Equus caballus cytochrome c oxidase assembly factor 7 (putative) (COA7)

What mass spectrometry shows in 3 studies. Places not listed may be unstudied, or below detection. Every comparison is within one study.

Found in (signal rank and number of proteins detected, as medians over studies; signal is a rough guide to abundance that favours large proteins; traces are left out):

- left ventricle | #1600 of 3600 (2 studies, 1400 to 1900)
- right atrium | #1800 of 3900 (2 studies, 1400 to 2100)
- right ventricle | #1900 of 4600 (1 study)
- left atrium | #1700 of 3100 (3 studies, 1000 to 1700)